Title: Uncharacterized protein (A0A3Q3AFR2) in Gallus gallus

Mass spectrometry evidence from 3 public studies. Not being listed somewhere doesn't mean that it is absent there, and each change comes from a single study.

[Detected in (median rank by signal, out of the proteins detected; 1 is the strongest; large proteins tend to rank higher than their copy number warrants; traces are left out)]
* bursa of Fabricius (Gallus gallus with Reticuloendotheliosis virus); rank 2400 of 5600 (1 study)
* chondrogenic micromass culture; rank 3100 of 5900 (1 study)

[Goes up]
* day 6 vs day 1 of chondrogenic culture [chondrogenic micromass cultures from chicken embryonic limb bud chondroprogenitor cells]: 2.9× (n=3)

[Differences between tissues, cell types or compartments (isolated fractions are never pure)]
* migrasomes (collagen) vs cell body [Gallus gallus embryo cells]: 1.4× higher (n=3)